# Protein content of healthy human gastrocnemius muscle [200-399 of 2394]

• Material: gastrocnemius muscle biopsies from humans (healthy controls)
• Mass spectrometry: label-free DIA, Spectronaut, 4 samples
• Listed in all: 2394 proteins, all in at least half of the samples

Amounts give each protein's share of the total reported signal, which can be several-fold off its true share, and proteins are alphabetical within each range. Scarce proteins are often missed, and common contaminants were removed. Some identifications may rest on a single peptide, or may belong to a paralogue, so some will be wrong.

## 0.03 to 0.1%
• AAMDC – Mth938 domain-containing protein
• ACADM – Medium-chain specific acyl-CoA dehydrogenase, mitochondrial
• ANXA5 – Annexin A5
• APOA1 – Apolipoprotein A-I
• BIN1 – Myc box-dependent-interacting protein 1
• CAPZA2 – F-actin-capping protein subunit alpha-2
• DLST – Dihydrolipoyllysine-residue succinyltransferase component of 2-oxoglutarate dehydrogenase complex, mitochondrial
• FH – Fumarate hydratase, mitochondrial
• HP – Haptoglobin
• HSPH1 – Heat shock protein 105 kDa
• OGDH – 2-oxoglutarate dehydrogenase complex component E1
• PDHB – Pyruvate dehydrogenase E1 component subunit beta, mitochondrial
• PDLIM7 – PDZ and LIM domain protein 7
• SIRT3 – NAD-dependent protein deacetylase sirtuin-3, mitochondrial
• SLC25A11 – Mitochondrial 2-oxoglutarate/malate carrier protein
• SYNPO2 – Synaptopodin-2
• SYPL2 – Synaptophysin-like protein 2
• TMOD4 – Tropomodulin-4
• YWHAE – 14-3-3 protein epsilon

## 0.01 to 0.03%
• A2M – Alpha-2-macroglobulin
• ACAA2 – 3-ketoacyl-CoA thiolase, mitochondrial
• ACOT1 – Acyl-coenzyme A thioesterase 1
• ACP1 – Low molecular weight phosphotyrosine protein phosphatase
• ACSL1 – Long-chain-fatty-acid--CoA ligase 1
• ADSS1 – Adenylosuccinate synthetase isozyme 1
• AHNAK – Neuroblast differentiation-associated protein AHNAK
• ALDH2 – Aldehyde dehydrogenase, mitochondrial
• ALDH4A1 – Delta-1-pyrroline-5-carboxylate dehydrogenase, mitochondrial
• ALDOC – Fructose-bisphosphate aldolase C
• ANXA2 – Annexin A2
• ARL6IP5 – PRA1 family protein 3
• ATP1A2 – Sodium/potassium-transporting ATPase subunit alpha-2
• ATP1B1 – Sodium/potassium-transporting ATPase subunit beta-1
• ATP5F1D – ATP synthase F(1) complex subunit delta, mitochondrial
• ATP5F1E/ATP5F1EP2 – ATP synthase F(1) complex subunit epsilon, mitochondrial
• ATP5ME – ATP synthase F(0) complex subunit e, mitochondrial
• ATP5MJ – ATP synthase F(0) complex subunit j, mitochondrial
• ATP5MK – ATP synthase F(0) complex subunit k, mitochondrial
• ATP5PB – ATP synthase peripheral stalk subunit b, mitochondrial
• BLVRB – Flavin reductase (NADPH)
• C3 – Complement C3
• CA1 – Carbonic anhydrase 1
• CA2 – Carbonic anhydrase 2
• CALM1/CALM2/CALM3 – Calmodulin-1
• CAP2 – Adenylyl cyclase-associated protein 2
• CAPZB – F-actin-capping protein subunit beta
• CASP4 – Caspase-4
• CAVIN1 – Caveolae-associated protein 1
• CAVIN4 – Caveolae-associated protein 4
• CD36 – Platelet glycoprotein 4
• CHCHD3 – MICOS complex subunit MIC19
• CKB – Creatine kinase B-type
• CLIP1 – CAP-Gly domain-containing linker protein 1
• COL15A1 – Collagen alpha-1(XV) chain
• COQ10A – Coenzyme Q-binding protein COQ10 homolog A, mitochondrial
• COQ8A – Atypical kinase COQ8A, mitochondrial
• COX5A – Cytochrome c oxidase subunit 5A, mitochondrial
• COX5B – Cytochrome c oxidase subunit 5B, mitochondrial
• COX6B1 – Cytochrome c oxidase subunit 6B1
• COX7A1 – Cytochrome c oxidase subunit 7A1, mitochondrial
• COX7C – Cytochrome c oxidase subunit 7C, mitochondrial
• CTNNA1 – Catenin alpha-1
• DECR1 – 2,4-dienoyl-CoA reductase [(3E)-enoyl-CoA-producing], mitochondrial
• DKC1 – H/ACA ribonucleoprotein complex subunit DKC1
• DLAT – Dihydrolipoyllysine-residue acetyltransferase component of pyruvate dehydrogenase complex, mitochondrial
• DLD – Dihydrolipoyl dehydrogenase, mitochondrial
• DPT – Dermatopontin
• DYSF – Dysferlin
• ECHS1 – Enoyl-CoA hydratase, mitochondrial
• ECI1 – Enoyl-CoA delta isomerase 1, mitochondrial
• EDC4 – Enhancer of mRNA-decapping protein 4
• EEF2 – Elongation factor 2
• EFL1 – Elongation factor-like GTPase 1
• EHD2 – EH domain-containing protein 2
• EIF3E – Eukaryotic translation initiation factor 3 subunit E
• EIF4A3 – Eukaryotic initiation factor 4A-III
• ESD – S-formylglutathione hydrolase
• ETFA – Electron transfer flavoprotein subunit alpha, mitochondrial
• ETFB – Electron transfer flavoprotein subunit beta
• F10 – Coagulation factor X
• FABP4 – Fatty acid-binding protein, adipocyte
• FBP2 – Fructose-1,6-bisphosphatase isozyme 2
• FGA – Fibrinogen alpha chain
• FGB – Fibrinogen beta chain
• FGG – Fibrinogen gamma chain
• FKBP1A – Peptidyl-prolyl cis-trans isomerase FKBP1A
• FKBP3 – Peptidyl-prolyl cis-trans isomerase FKBP3
• GART – Trifunctional purine biosynthetic protein adenosine-3
• GDI2 – Rab GDP dissociation inhibitor beta
• GEMIN4 – Gem-associated protein 4
• GLO1 – Lactoylglutathione lyase
• GSN – Gelsolin
• GSTM1 – Glutathione S-transferase Mu 1
• GSTO1 – Glutathione S-transferase omega-1
• GSTP1 – Glutathione S-transferase P
• GYG1 – Glycogenin-1
• H1-0 – Histone H1.0
• H1-5 – Histone H1.5
• HAGH – Hydroxyacylglutathione hydrolase, mitochondrial
• HHATL – Protein-cysteine N-palmitoyltransferase HHAT-like protein
• HINT1 – Adenosine 5'-monophosphoramidase HINT1
• HMGCS2 – Hydroxymethylglutaryl-CoA synthase, mitochondrial
• HPX – Hemopexin
• HRC – Sarcoplasmic reticulum histidine-rich calcium-binding protein
• HSP90AA1 – Heat shock protein HSP 90-alpha
• HSPA9 – Stress-70 protein, mitochondrial
• HSPB6 – Heat shock protein beta-6
• HSPB7 – Heat shock protein beta-7
• HSPD1 – 60 kDa heat shock protein, mitochondrial
• HSPG2 – Basement membrane-specific heparan sulfate proteoglycan core protein
• IFIT2 – Interferon-induced protein with tetratricopeptide repeats 2
• IGHG2 – Immunoglobulin heavy constant gamma 2
• IGLC2/IGLC3 – Immunoglobulin lambda constant 2
• IMMT – MICOS complex subunit MIC60
• KLHL40 – Kelch-like protein 40
• LAMA2 – Laminin subunit alpha-2
• LAMC1 – Laminin subunit gamma-1
• LGALS3 – Galectin-3
• LNPEP – Leucyl-cystinyl aminopeptidase
• LRBA – Lipopolysaccharide-responsive and beige-like anchor protein
• MACROD1 – ADP-ribose glycohydrolase MACROD1
• MAP4K4/MINK1/TNIK – Mitogen-activated protein kinase kinase kinase kinase 4
• MGST2 – Microsomal glutathione S-transferase 2
• MGST3 – Glutathione S-transferase 3, mitochondrial
• MICU2 – Calcium uptake protein 2, mitochondrial
• MPZ – Myelin protein P0
• MT-ND2 – NADH-ubiquinone oxidoreductase chain 2
• MXRA5 – Matrix-remodeling-associated protein 5
• MYL6B – Myosin light chain 6B
• MYOZ2 – Myozenin-2
• NDRG2 – Protein NDRG2
• NDUFA12 – NADH dehydrogenase [ubiquinone] 1 alpha subcomplex subunit 12
• NDUFA9 – NADH dehydrogenase [ubiquinone] 1 alpha subcomplex subunit 9, mitochondrial
• NDUFB1 – NADH dehydrogenase [ubiquinone] 1 beta subcomplex subunit 1
• NDUFB10 – NADH dehydrogenase [ubiquinone] 1 beta subcomplex subunit 10
• NDUFB3 – NADH dehydrogenase [ubiquinone] 1 beta subcomplex subunit 3
• NDUFB4 – NADH dehydrogenase [ubiquinone] 1 beta subcomplex subunit 4
• NDUFB9 – NADH dehydrogenase [ubiquinone] 1 beta subcomplex subunit 9
• NDUFS1 – NADH-ubiquinone oxidoreductase 75 kDa subunit, mitochondrial
• NDUFS2 – NADH dehydrogenase [ubiquinone] iron-sulfur protein 2, mitochondrial
• NDUFS3 – NADH dehydrogenase [ubiquinone] iron-sulfur protein 3, mitochondrial
• NDUFS4 – NADH dehydrogenase [ubiquinone] iron-sulfur protein 4, mitochondrial
• NDUFS5 – NADH dehydrogenase [ubiquinone] iron-sulfur protein 5
• NDUFS7 – NADH dehydrogenase [ubiquinone] iron-sulfur protein 7, mitochondrial
• NDUFS8 – NADH dehydrogenase [ubiquinone] iron-sulfur protein 8, mitochondrial
• NDUFV1 – NADH dehydrogenase [ubiquinone] flavoprotein 1, mitochondrial
• NDUFV2 – NADH dehydrogenase [ubiquinone] flavoprotein 2, mitochondrial
• NGRN – Neugrin
• NIPSNAP2 – Protein NipSnap homolog 2
• NPEPPS – Puromycin-sensitive aminopeptidase
• NUP93 – Nuclear pore complex protein Nup93
• OBSCN – Obscurin
• OSGEP – tRNA N6-adenosine threonylcarbamoyltransferase
• P4HB – Protein disulfide-isomerase
• PALLD – Palladin
• PALM – Paralemmin-1
• PFKL – ATP-dependent 6-phosphofructokinase, liver type
• PFN1 – Profilin-1
• PHB1 – Prohibitin 1
• PHB2 – Prohibitin-2
• PLEC – Plectin
• PPIA – Peptidyl-prolyl cis-trans isomerase A
• PPL – Periplakin
• PRDX5 – Peroxiredoxin-5, mitochondrial
• PRKACB – cAMP-dependent protein kinase catalytic subunit beta
• QDPR – Dihydropteridine reductase
• RCN1 – Reticulocalbin-1
• RDX – Radixin
• RTN4 – Reticulon-4
• RYR1 – Ryanodine receptor 1
• SDHA – Succinate dehydrogenase [ubiquinone] flavoprotein subunit, mitochondrial
• SDHB – Succinate dehydrogenase [ubiquinone] iron-sulfur subunit, mitochondrial
• SELENBP1 – Methanethiol oxidase
• SERPINB9 – Serpin B9
• SH3BGR – SH3 domain-binding glutamic acid-rich protein
• SLC25A12 – Electrogenic aspartate/glutamate antiporter SLC25A12, mitochondrial
• SMYD1 – Histone-lysine N-methyltransferase SMYD1
• SOD1 – Superoxide dismutase [Cu-Zn]
• SON – Protein SON
• SRSF6 – Serine/arginine-rich splicing factor 6
• ST13 – Hsc70-interacting protein
• SUCLA2 – Succinate--CoA ligase [ADP-forming] subunit beta, mitochondrial
• SYNM – Synemin
• TMCO1 – Calcium load-activated calcium channel
• TNNC1 – Troponin C, slow skeletal and cardiac muscles
• TNNC2 – Troponin C, skeletal muscle
• TPM4 – Tropomyosin alpha-4 chain
• TUBA1C – Tubulin alpha-1C chain
• TUBB – Tubulin beta chain
• TUFM – Elongation factor Tu, mitochondrial
• UBE2N – Ubiquitin-conjugating enzyme E2 N
• UBE2V1 – Ubiquitin-conjugating enzyme E2 variant 1
• UQCR11 – Cytochrome b-c1 complex subunit 10
• UQCRB – Cytochrome b-c1 complex subunit 7
• UQCRFS1 – Cytochrome b-c1 complex subunit Rieske, mitochondrial
• UQCRQ – Cytochrome b-c1 complex subunit 8
• UTP3 – Something about silencing protein 10
• XPO4 – Exportin-4
• YWHAB – 14-3-3 protein beta/alpha
• YWHAG – 14-3-3 protein gamma